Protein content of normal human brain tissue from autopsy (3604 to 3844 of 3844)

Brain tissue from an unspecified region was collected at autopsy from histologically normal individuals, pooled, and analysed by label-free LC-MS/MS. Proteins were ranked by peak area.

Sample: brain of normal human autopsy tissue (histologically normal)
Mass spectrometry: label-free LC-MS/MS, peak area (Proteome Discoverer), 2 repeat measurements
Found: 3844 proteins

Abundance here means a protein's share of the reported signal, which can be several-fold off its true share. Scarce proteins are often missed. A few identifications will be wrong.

Gene,Name,Share (ppm),Detected in
GRIN2B,"Glutamate receptor ionotropic, NMDA 2B",1.9,1/2
ERC1,ELKS/Rab6-interacting/CAST family member 1,1.8,1/2
SEC61A2,Protein transport protein Sec61 subunit alpha isoform 2,1.8,1/2
MZT2B,Mitotic-spindle organizing protein 2B,1.8,1/2
MX1,Interferon-induced GTP-binding protein Mx1,1.8,1/2
ADAR,Double-stranded RNA-specific adenosine deaminase,1.8,1/2
NUP210,Nuclear pore membrane glycoprotein 210,1.8,2/2
SMPD3,Sphingomyelin phosphodiesterase 3,1.8,1/2
TSC2,Tuberin,1.8,1/2
CCDC22,Coiled-coil domain-containing protein 22,1.8,1/2
SCOC,Short coiled-coil protein,1.8,1/2
CWC27,Spliceosome-associated protein CWC27 homolog,1.8,1/2
DKC1,H/ACA ribonucleoprotein complex subunit DKC1,1.8,1/2
HECTD1,E3 ubiquitin-protein ligase HECTD1,1.8,1/2
EMC1,ER membrane protein complex subunit 1,1.8,2/2
MRPL50,Large ribosomal subunit protein mL50,1.8,1/2
HCFC1,Host cell factor 1,1.8,1/2
RPRD1A,Regulation of nuclear pre-mRNA domain-containing protein 1A,1.8,1/2
ZW10,Centromere/kinetochore protein zw10 homolog,1.7,1/2
PTMA,Prothymosin alpha,1.7,2/2
PIP4P2,"Type 2 phosphatidylinositol 4,5-bisphosphate 4-phosphatase",1.7,1/2
ABCB8,Mitochondrial potassium channel ATP-binding subunit,1.7,1/2
SMPD1,Sphingomyelin phosphodiesterase,1.7,2/2
ANKRD13A,Ankyrin repeat domain-containing protein 13A,1.7,2/2
DNAJC7,DnaJ homolog subfamily C member 7,1.7,1/2
PLEKHG5,Pleckstrin homology domain-containing family G member 5,1.7,1/2
LIMK1,LIM domain kinase 1,1.7,1/2
TRIP12,E3 ubiquitin-protein ligase TRIP12,1.7,2/2
KCNC2,Voltage-gated potassium channel KCNC2,1.7,1/2
EGFR,Epidermal growth factor receptor,1.7,1/2
VPS13D,Intermembrane lipid transfer protein VPS13D,1.7,1/2
GHDC,GH3 domain-containing protein,1.7,1/2
MPRIP,Myosin phosphatase Rho-interacting protein,1.7,1/2
AGFG2,Arf-GAP domain and FG repeat-containing protein 2,1.7,2/2
GCLM,Glutamate--cysteine ligase regulatory subunit,1.7,1/2
ANKIB1,Ankyrin repeat and IBR domain-containing protein 1,1.7,1/2
FYTTD1,UAP56-interacting factor,1.7,1/2
ARIH1,E3 ubiquitin-protein ligase ARIH1,1.7,1/2
RGS12,Regulator of G-protein signaling 12,1.7,1/2
ARL6,ADP-ribosylation factor-like protein 6,1.7,1/2
BCAR1,Breast cancer anti-estrogen resistance protein 1,1.7,1/2
ASTN2,Astrotactin-2,1.6,1/2
SLC39A7,Zinc transporter SLC39A7,1.6,1/2
EEIG1,Early estrogen-induced gene 1 protein,1.6,1/2
NCSTN,Nicastrin,1.6,1/2
ATP13A1,Endoplasmic reticulum transmembrane helix translocase,1.6,1/2
NUDCD1,NudC domain-containing protein 1,1.6,1/2
GRIN2C,"Glutamate receptor ionotropic, NMDA 2C",1.6,1/2
GRIN2D,"Glutamate receptor ionotropic, NMDA 2D",1.6,1/2
RECQL,ATP-dependent DNA helicase Q1,1.6,1/2
PITPNM3,Membrane-associated phosphatidylinositol transfer protein 3,1.6,1/2
CIAPIN1,Anamorsin,1.6,1/2
MTX3,Metaxin-3,1.6,1/2
TMTC3,Protein O-mannosyl-transferase TMTC3,1.5,2/2
AGPAT1,1-acyl-sn-glycerol-3-phosphate acyltransferase alpha,1.5,2/2
PTDSS2,Phosphatidylserine synthase 2,1.5,1/2
FGF1,Fibroblast growth factor 1,1.5,1/2
CSK,Tyrosine-protein kinase CSK,1.5,1/2
RTL8C,Retrotransposon Gag-like protein 8C,1.5,1/2
SWAP70,Switch-associated protein 70,1.5,1/2
RETSAT,"All-trans-retinol 13,14-reductase",1.5,2/2
BECN1,Beclin-1,1.5,1/2
ZYG11B,Protein zyg-11 homolog B,1.5,1/2
MTA2,Metastasis-associated protein MTA2,1.5,1/2
RENBP,N-acylglucosamine 2-epimerase,1.5,1/2
STS,Steryl-sulfatase,1.5,1/2
DNAJB8,DnaJ homolog subfamily B member 8,1.5,1/2
LACTB,"Serine beta-lactamase-like protein LACTB, mitochondrial",1.5,1/2
ARSA,Arylsulfatase A,1.5,1/2
IGF2R,Cation-independent mannose-6-phosphate receptor,1.5,1/2
MRPS24,Small ribosomal subunit protein uS3m,1.5,1/2
BRD8,Bromodomain-containing protein 8,1.5,1/2
HEXA,Beta-hexosaminidase subunit alpha,1.5,1/2
LRRC1,Leucine-rich repeat-containing protein 1,1.4,1/2
TM7SF2,Delta(14)-sterol reductase TM7SF2,1.4,1/2
TGOLN2,Trans-Golgi network integral membrane protein 2,1.4,1/2
LBR,Delta(14)-sterol reductase LBR,1.4,1/2
SAMD9L,Sterile alpha motif domain-containing protein 9-like,1.4,1/2
POLR1D,"Protein POLR1D, isoform 2",1.4,1/2
SLC12A4,Solute carrier family 12 member 4,1.4,1/2
RAD50,DNA repair protein RAD50,1.4,1/2
WDFY3,WD repeat and FYVE domain-containing protein 3,1.4,2/2
SCLY,Selenocysteine lyase,1.4,1/2
SPTLC1,Serine palmitoyltransferase 1,1.4,1/2
TINAGL1,Tubulointerstitial nephritis antigen-like,1.4,1/2
NAPRT,Nicotinate phosphoribosyltransferase,1.4,1/2
BRAT1,Integrator complex assembly factor BRAT1,1.4,1/2
SMAD3,Mothers against decapentaplegic homolog 3,1.4,1/2
SMAD5,Mothers against decapentaplegic homolog 5,1.4,1/2
FBXO21,F-box only protein 21,1.4,1/2
NPDC1,Neural proliferation differentiation and control protein 1,1.4,2/2
EDC4,Enhancer of mRNA-decapping protein 4,1.3,1/2
UMPS,Uridine 5'-monophosphate synthase,1.3,1/2
YLPM1,YLP motif-containing protein 1,1.3,2/2
PIN4,Peptidyl-prolyl cis-trans isomerase NIMA-interacting 4,1.3,1/2
COL28A1,Collagen alpha-1(XXVIII) chain,1.3,1/2
FRMD4A,FERM domain-containing protein 4A,1.3,1/2
FRMD4B,FERM domain-containing protein 4B,1.3,1/2
MRPS31,Small ribosomal subunit protein mS31,1.3,2/2
HDLBP,Vigilin,1.3,1/2
PCM1,Pericentriolar material 1 protein,1.3,1/2
DAGLB,Diacylglycerol lipase-beta,1.3,1/2
GRM4,Metabotropic glutamate receptor 4,1.3,1/2
GRM7,Metabotropic glutamate receptor 7,1.3,1/2
DCUN1D3,DCN1-like protein 3,1.3,1/2
PSMB10,Proteasome subunit beta type-10,1.3,1/2
ALKBH5,RNA demethylase ALKBH5,1.2,1/2
TRMT11,tRNA (guanine(10)-N(2))-methyltransferase TRMT11,1.2,2/2
ADO,2-aminoethanethiol dioxygenase,1.2,1/2
ACTL6A,Actin-like protein 6A,1.2,1/2
LPGAT1,Acyl-CoA:lysophosphatidylglycerol acyltransferase 1,1.2,1/2
PLEKHA2,Pleckstrin homology domain-containing family A member 2,1.2,1/2
PRPF31,U4/U6 small nuclear ribonucleoprotein Prp31,1.2,1/2
RAB22A,Ras-related protein Rab-22A,1.2,1/2
MEMO1,Protein MEMO1,1.2,2/2
BUD31,Protein BUD31 homolog,1.2,1/2
TPBG,Trophoblast glycoprotein,1.2,1/2
PRKCH,Protein kinase C eta type,1.2,1/2
PRKCD,Protein kinase C delta type,1.2,1/2
LUZP1,Leucine zipper protein 1,1.2,1/2
NHEJ1,Non-homologous end-joining factor 1,1.2,1/2
ALG2,"Alpha-1,3/1,6-mannosyltransferase ALG2",1.2,1/2
LMO7,LIM domain only protein 7,1.2,1/2
NUP133,Nuclear pore complex protein Nup133,1.2,1/2
CARD19,Caspase recruitment domain-containing protein 19,1.2,1/2
WASHC3,WASH complex subunit 3,1.2,1/2
PNMA2,Paraneoplastic antigen Ma2,1.2,1/2
FXN,"Frataxin, mitochondrial",1.2,1/2
LEMD2,LEM domain-containing protein 2,1.1,1/2
MTARC1,Mitochondrial amidoxime-reducing component 1,1.1,1/2
LUC7L3,Luc7-like protein 3,1.1,1/2
THOC2,THO complex subunit 2,1.1,1/2
COQ7,"NADPH-dependent 3-demethoxyubiquinone 3-hydroxylase, mitochondrial",1.1,1/2
RAB9B,Ras-related protein Rab-9B,1.1,1/2
GNPNAT1,Glucosamine 6-phosphate N-acetyltransferase,1.1,1/2
STX8,Syntaxin-8,1.1,1/2
TDRD6,Tudor domain-containing protein 6,1.1,1/2
SZT2,KICSTOR complex protein SZT2,1.1,1/2
MYO1F,Unconventional myosin-If,1.1,1/2
CHID1,Chitinase domain-containing protein 1,1.1,1/2
MIOS,GATOR2 complex protein MIOS,1.1,1/2
DDX47,Probable ATP-dependent RNA helicase DDX47,1.1,2/2
MRPS7,Small ribosomal subunit protein uS7m,1.1,1/2
RPS6KC1,Ribosomal protein S6 kinase delta-1,1.1,2/2
GPCPD1,Glycerophosphocholine phosphodiesterase GPCPD1,1,1/2
NOLC1,Nucleolar and coiled-body phosphoprotein 1,1,1/2
AFDN,Afadin,1,1/2
APC,Adenomatous polyposis coli protein,1,1/2
GFRA1,GDNF family receptor alpha-1,1,1/2
SARM1,NAD(+) hydrolase SARM1,0.99,1/2
ERMP1,Endoplasmic reticulum metallopeptidase 1,0.98,1/2
CHUK,Inhibitor of nuclear factor kappa-B kinase subunit alpha,0.97,1/2
NPC1,NPC intracellular cholesterol transporter 1,0.96,1/2
EIF1,Eukaryotic translation initiation factor 1,0.95,1/2
PRKG2,cGMP-dependent protein kinase 2,0.94,1/2
PRKG1,cGMP-dependent protein kinase 1,0.94,1/2
ARVCF,Splicing regulator ARVCF,0.93,1/2
COG3,Conserved oligomeric Golgi complex subunit 3,0.93,1/2
PDK1,"[Pyruvate dehydrogenase (acetyl-transferring)] kinase isozyme 1, mitochondrial",0.92,1/2
USP54,Ubiquitin carboxyl-terminal hydrolase 54,0.92,1/2
PPP2R5A,Serine/threonine-protein phosphatase 2A 56 kDa regulatory subunit alpha isoform,0.92,1/2
DOCK10,Dedicator of cytokinesis protein 10,0.9,1/2
CLIP3,CAP-Gly domain-containing linker protein 3,0.89,1/2
RCC1,Regulator of chromosome condensation,0.87,1/2
TTPAL,Alpha-tocopherol transfer protein-like,0.87,1/2
DNAJC10,DnaJ homolog subfamily C member 10,0.87,1/2
KCNB1,Potassium voltage-gated channel subfamily B member 1,0.86,1/2
MOB4,MOB-like protein phocein,0.85,1/2
RAPH1,Ras-associated and pleckstrin homology domains-containing protein 1,0.85,1/2
METTL13,eEF1A lysine and N-terminal methyltransferase,0.84,1/2
GOSR2,Golgi SNAP receptor complex member 2,0.83,1/2
PALD1,Paladin,0.82,1/2
CPN2,Carboxypeptidase N subunit 2,0.81,1/2
GET4,Golgi to ER traffic protein 4 homolog,0.81,1/2
PDF,"Peptide deformylase, mitochondrial",0.81,1/2
STT3B,Dolichyl-diphosphooligosaccharide--protein glycosyltransferase subunit STT3B,0.81,1/2
MRPL16,Large ribosomal subunit protein uL16m,0.8,1/2
YTHDF2,YTH domain-containing family protein 2,0.78,1/2
DHX38,Pre-mRNA-splicing factor ATP-dependent RNA helicase PRP16,0.77,2/2
LARS2,"Leucine--tRNA ligase, mitochondrial",0.76,1/2
NIBAN2,Protein Niban 2,0.76,1/2
CDH11,Cadherin-11,0.76,1/2
PCDH10,Protocadherin-10,0.75,1/2
TBCK,TBC domain-containing protein kinase-like protein,0.73,1/2
UBASH3B,Ubiquitin-associated and SH3 domain-containing protein B,0.72,1/2
CDH10,Cadherin-10,0.72,1/2
MAEA,E3 ubiquitin-protein transferase MAEA,0.71,1/2
DOP1B,Protein DOP1B,0.71,1/2
SMARCA1,SWI/SNF-related matrix-associated actin-dependent regulator of chromatin subfamily A member 1,0.7,1/2
SMARCA5,SWI/SNF-related matrix-associated actin-dependent regulator of chromatin subfamily A member 5,0.7,1/2
DAP3,Small ribosomal subunit protein mS29,0.7,1/2
CARTPT,Cocaine- and amphetamine-regulated transcript protein,0.69,1/2
CABP1,Calcium-binding protein 1,0.68,1/2
NACAD,NAC-alpha domain-containing protein 1,0.67,1/2
MAP3K7,Mitogen-activated protein kinase kinase kinase 7,0.67,1/2
ULK1,Serine/threonine-protein kinase ULK1,0.64,1/2
PLXDC2,Plexin domain-containing protein 2,0.64,1/2
PHIP,PH-interacting protein,0.62,1/2
CLCN6,H(+)/Cl(-) exchange transporter 6,0.61,1/2
ITGB8,Integrin beta-8,0.6,1/2
CCDC136,Coiled-coil domain-containing protein 136,0.6,1/2
ENY2,Transcription and mRNA export factor ENY2,0.59,1/2
ARHGAP25,Rho GTPase-activating protein 25,0.59,1/2
RIPOR1,Rho family-interacting cell polarization regulator 1,0.58,1/2
NUBP2,Cytosolic Fe-S cluster assembly factor NUBP2,0.57,1/2
PLCB3,"1-phosphatidylinositol 4,5-bisphosphate phosphodiesterase beta-3",0.57,1/2
NUDT12,NAD-capped RNA hydrolase NUDT12,0.55,1/2
FAM114A1,Protein NOXP20,0.55,1/2
PRORP,Mitochondrial ribonuclease P catalytic subunit,0.55,1/2
SH3PXD2A,SH3 and PX domain-containing protein 2A,0.54,1/2
SH3PXD2B,SH3 and PX domain-containing protein 2B,0.54,1/2
CRELD1,Protein disulfide isomerase CRELD1,0.54,1/2
IPO4,Importin-4,0.54,2/2
APPL2,DCC-interacting protein 13-beta,0.51,1/2
FOCAD,Focadhesin,0.51,1/2
HECW1,E3 ubiquitin-protein ligase HECW1,0.5,1/2
MINPP1,Multiple inositol polyphosphate phosphatase 1,0.49,1/2
HBS1L,HBS1-like protein,0.49,1/2
SNX16,Sorting nexin-16,0.49,1/2
SF3A2,Splicing factor 3A subunit 2,0.49,1/2
AMIGO1,Amphoterin-induced protein 1,0.47,1/2
LTN1,E3 ubiquitin-protein ligase listerin,0.47,1/2
EVA1C,Protein eva-1 homolog C,0.46,1/2
ARX,Homeobox protein ARX,0.46,1/2
ECSIT,"Evolutionarily conserved signaling intermediate in Toll pathway, mitochondrial",0.42,1/2
CNNM1,Metal transporter CNNM1,0.42,1/2
EEFSEC,Selenocysteine-specific elongation factor,0.41,1/2
RUSC2,AP-4 complex accessory subunit RUSC2,0.4,1/2
EFNB2,Ephrin-B2,0.4,1/2
ADARB1,Double-stranded RNA-specific editase 1,0.38,1/2
MTREX,Exosome RNA helicase MTR4,0.35,1/2
NDUFAF8,NADH dehydrogenase [ubiquinone] 1 alpha subcomplex assembly factor 8,0.34,1/2
AMFR,E3 ubiquitin-protein ligase AMFR,0.32,1/2
ARHGAP39,Rho GTPase-activating protein 39,0.3,1/2
HEATR5A,HEAT repeat-containing protein 5A,0.28,1/2
GOLT1B,Vesicle transport protein GOT1B,0.27,1/2
SLC29A1,Equilibrative nucleoside transporter 1,0.25,1/2
RBBP5,Retinoblastoma-binding protein 5,0.24,1/2
TECPR2,Tectonin beta-propeller repeat-containing protein 2,0.23,1/2
GLI2,Zinc finger protein GLI2,0.2,1/2
ZNF221,Zinc finger protein 221,0.2,1/2